**Pira12, Paired-Ig-like receptor A12 in Mus musculus [E9Q1Z6]**

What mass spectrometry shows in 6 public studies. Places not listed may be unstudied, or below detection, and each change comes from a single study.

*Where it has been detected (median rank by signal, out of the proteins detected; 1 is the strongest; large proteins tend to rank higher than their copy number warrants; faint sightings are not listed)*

bone marrow inflammatory monocytes [#2300 of 6700 (1 study)]
blood myeloid cells [#2300 of 6000 (1 study)]
lung neutrophils [#2100 of 4200 (1 study)]
Hoxb8-derived neutrophils [#2600 of 3900 (1 study)]
bone marrow [#4300 of 7600 (2 studies, 2600 to 6000)]

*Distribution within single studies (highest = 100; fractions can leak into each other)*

spleen 100, bone marrow 63, subcutaneous white adipose tissue 30

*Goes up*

day 4 neutrophils vs day 0 progenitors, control cells, in neutrophils differentiated from mouse Hoxb8 cells for 4 days vs mouse Hoxb8 cell-derived progenitors, before differentiation: quantified only in d4 control (n=3)